**Drosophila melanogaster mRpL27 Mitochondrial ribosomal protein L27, isoform A**

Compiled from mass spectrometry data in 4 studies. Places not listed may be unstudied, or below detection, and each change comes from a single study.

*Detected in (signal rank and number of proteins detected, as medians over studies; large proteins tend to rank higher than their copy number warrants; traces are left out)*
- flight muscle — no. 1100 of 2200 (1 study)
- testis — no. 2400 of 5700 (1 study)

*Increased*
- whole third instar Drosophila melanogaster larvae | heterozygous atg2 mutation vs mtDNA mutator alone | 1.7× (n=4)
- whole third instar Drosophila melanogaster larvae | heterozygous dilp1 mutation vs mtDNA mutator alone | 1.9× (n=4)

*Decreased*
- whole third instar Drosophila melanogaster larvae | POLγ exonuclease-deficient mtDNA mutator vs tamas wild-type control | 1.6× (n=4)

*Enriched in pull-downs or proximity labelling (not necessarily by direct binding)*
- oligo-dT polyA+ RNA pull-downs from Drosophila S2 cells | formaldehyde crosslinked vs non-crosslinked | 15× (n=3)